**Rhoa (Transforming protein RhoA) in Cricetulus griseus [G3H8F9]**

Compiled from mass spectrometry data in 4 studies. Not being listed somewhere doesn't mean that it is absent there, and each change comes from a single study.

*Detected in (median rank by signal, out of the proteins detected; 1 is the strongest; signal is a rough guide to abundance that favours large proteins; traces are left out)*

- CHO-K1GS cells  rank 1100 of 4700 (1 study)
- CHO-K1 cells  rank 2100 of 4400 (3 studies, 390 to 2100)

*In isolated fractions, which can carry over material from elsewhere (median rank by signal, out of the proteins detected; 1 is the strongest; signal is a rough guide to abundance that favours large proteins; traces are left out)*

- CHO cells, culture medium  rank 190 of 1400 (1 study)